Title: CCAAT/enhancer-binding protein epsilon (CEBPE), Homo sapiens

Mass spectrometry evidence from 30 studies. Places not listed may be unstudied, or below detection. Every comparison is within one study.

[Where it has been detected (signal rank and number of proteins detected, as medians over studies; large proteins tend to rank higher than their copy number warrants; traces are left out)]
  low-density neutrophils: rank 720 of 3200 (1 study)
  HL-60 cells: rank 1200 of 5400 (5 studies, 600 to 3700)
  vertebra: rank 1500 of 5700 (1 study)
  pelvis: rank 2000 of 5400 (1 study)
  NB4 cells: rank 1900 of 4900 (2 studies, 1000 to 2900)
  PLB-985 cells: rank 2200 of 5900 (1 study)
  skull: rank 2100 of 5100 (1 study)
  OCI-AML2 cells: rank 2300 of 4400 (2 studies, 1800 to 2800)
  neutrophils: rank 1900 of 3000 (3 studies, 400 to 2500)
  pelvis bone marrow: rank 2800 of 5500 (1 study)
  U-937 cells: rank 2500 of 4400 (2 studies, 2000 to 3100)
  peripheral blood AML blasts: rank 2900 of 5500 (1 study)
  blood neutrophils: rank 2400 of 3900 (6 studies, 1000 to 2800)
  SKM-1 cells: rank 3200 of 6000 (1 study)
  Kasumi-1 cells: rank 2800 of 4500 (2 studies, 2000 to 3500)
  Huh7 cells: rank 4300 of 9000 (2 studies, 4200 to 4300)
  vertebra bone marrow: rank 3500 of 5400 (1 study)
  peripheral blood leukemia cells: rank 3800 of 5500 (1 study)
  peripheral blood mononuclear cells: rank 4600 of 6600 (1 study)

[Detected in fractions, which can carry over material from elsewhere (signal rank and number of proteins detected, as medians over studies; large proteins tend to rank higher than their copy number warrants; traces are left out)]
  HL-60 cells, nucleus: rank 340 of 1900 (1 study)

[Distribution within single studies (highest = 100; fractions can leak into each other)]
  PLB-985 cells 100, OCI-AML2 cells 70, NB4 cells 63, HL-60 cells 60, down to OCI-AML3 cells 11
  A375 cells 100, RPMI-7951 cells 84, SK-MEL-3 cells 64, G-361 cells 40, down to SK-MEL-1 cells 29
  COG-LL-332h cells 100, COG-LL-355h cells 54, MOLT-17 cells 53, A3 cells 46, down to MOLT-14 cells 9
  SNU-387 cells 100, Huh7 cells 52, PH5CH hepatocytes 44, HepG2 cells 43, down to HuH-6 cells 17
  PH5CM-LTb1 cells 100, PH5CH-LTm cells 79, SNU-387 cells 58, Huh7 cells 30, down to Huh-6 cells 10
  NOMO-1 cells 100

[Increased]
  human KOLF2.1J iPSCs differentiated into neurons in culture | day 3 of neuronal differentiation vs undifferentiated iPSCs | 1.5-fold (n=5)
  human KOLF2.1J iPSCs differentiated into neurons in culture | day 7 of neuronal differentiation vs undifferentiated iPSCs | 1.6-fold (n=5)

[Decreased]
  human HL-60 clone 15 cells | sodium butyrate plus IL-5 (5 days) vs undifferentiated | 2.5-fold (n=4)
  human KOLF2.1J iPSCs differentiated into neurons in culture | day 14 of neuronal differentiation vs undifferentiated iPSCs | quantified only in day 0 (n=5)
  human KOLF2.1J iPSCs differentiated into neurons in culture | day 21 of neuronal differentiation vs undifferentiated iPSCs | 1.8-fold (n=5)
  human KOLF2.1J iPSCs differentiated into neurons in culture | day 28 of neuronal differentiation vs undifferentiated iPSCs | quantified only in day 0 (n=5)

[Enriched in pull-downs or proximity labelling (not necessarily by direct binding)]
  neutravidin pull-downs of biotinylated proteins from human NB4 cells expressing BirA ligase | C/EBPα p42-BirA vs BirA alone | 100-fold (n=8)
  neutravidin pull-downs of biotinylated proteins from human NB4 cells expressing BirA ligase | C/EBPα p30-BirA vs BirA alone | 64-fold (n=4)
  streptavidin pull-downs after antibody-targeted ProtA-Turbo biotinylation in human U937 cells | H3K9me3-targeted ProtA-Turbo vs IgG-targeted control | 4.9-fold (n=3)

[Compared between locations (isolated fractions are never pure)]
  Homo sapiens | low-density vs normal-density neutrophils, both from G-CSF-treated donors | 25-fold higher (n=6)
  Homo sapiens | low-density vs normal-density neutrophils, both after surgery | 9.3-fold higher (n=4)

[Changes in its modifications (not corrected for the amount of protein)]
  S204 and/or Y207 phosphorylation (Q15744): human skin-derived mast cells cultured from skin | SCF (8 min) vs untreated | 2.9-fold lower (n=3)
  S204 and/or Y207 phosphorylation (Q15744): human skin-derived mast cells cultured from skin | SCF (30 min) vs untreated | 3.6-fold lower (n=3)
  S204 and/or Y207 phosphorylation (Q15744): human skin-derived mast cells cultured from foreskin tissue | SCF (8 min) vs untreated | 2.9-fold lower (n=3)
  S204 and/or Y207 phosphorylation (Q15744): human skin-derived mast cells cultured from foreskin tissue | SCF (30 min) vs untreated | 3.6-fold lower (n=3)